NP_001182048.1 protein disulfide-isomerase A6 precursor in Sus scrofa

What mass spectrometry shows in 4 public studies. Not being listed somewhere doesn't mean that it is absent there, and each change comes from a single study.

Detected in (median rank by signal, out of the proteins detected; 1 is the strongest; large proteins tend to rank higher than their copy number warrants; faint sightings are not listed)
* mandibular alveolar bone  no. 110 of 400 (1 study)
* muscle satellite cells  no. 310 of 2700 (1 study)
* maxillary alveolar bone  no. 140 of 430 (1 study)
* skeletal muscle (upper arm)  no. 400 of 1600 (1 study)
* skeletal muscle (thigh)  no. 440 of 1700 (1 study)
* skeletal muscle  no. 440 of 1800 (2 studies, 420 to 470)
* heart  no. 420 of 1300 (2 studies, 420 to 430)
* triceps brachii muscle  no. 660 of 950 (1 study)

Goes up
* skeletal muscle of domestic pigs; DMD exon 52 deletion vs wild type, younger than 1 week: 2.1-fold (n=4)